rplQ, Large ribosomal subunit protein bL17 in Vibrio cholerae

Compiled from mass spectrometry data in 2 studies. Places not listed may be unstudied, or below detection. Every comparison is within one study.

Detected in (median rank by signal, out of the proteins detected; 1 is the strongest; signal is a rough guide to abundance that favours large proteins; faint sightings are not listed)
cultured cells — no. 47 of 2200 (1 study)

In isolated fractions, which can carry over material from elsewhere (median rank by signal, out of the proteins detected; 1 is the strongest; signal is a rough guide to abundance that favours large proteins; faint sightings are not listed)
cultured cells, membranes — no. 280 of 1700 (1 study)

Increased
luxO and hapR double knockout vs luxO knockout — Vibrio cholerae cells — 1.4x (n=4)

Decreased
rpoN knockout vs wild type — Vibrio cholerae cells — 1.5x (n=4)
luxO knockout vs wild type — Vibrio cholerae cells — 1.4x (n=4)